Anion exchange protein (SLC4A2) in Canis lupus

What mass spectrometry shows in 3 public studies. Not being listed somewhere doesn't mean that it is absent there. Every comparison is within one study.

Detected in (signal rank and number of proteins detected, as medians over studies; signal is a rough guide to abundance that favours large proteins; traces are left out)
endothelial colony-forming cells — rank 1200 of 7200 (1 study)

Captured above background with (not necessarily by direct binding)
claudin 1 pull-down vs GFP alone — anti-GFP pull-downs from MDCK-C7 cells expressing tagged human claudins or GFP — 2.5x (n=4)
claudin 10b pull-down vs GFP alone — anti-GFP pull-downs from MDCK-C7 cells expressing tagged human claudins or GFP — 2.4x (n=4)
claudin 14 pull-down vs GFP alone — anti-GFP pull-downs from MDCK-C7 cells expressing tagged human claudins or GFP — 2.4x (n=4)
claudin 15 pull-down vs GFP alone — anti-GFP pull-downs from MDCK-C7 cells expressing tagged human claudins or GFP — 2.2x (n=4); this study has 3 more such comparisons
Pals1-APEX2-EGFP (0 min) vs NES-APEX2 control — streptavidin pull-downs of APEX2 proximity-labelled proteins from MDCK-II cells — 2x (n=4)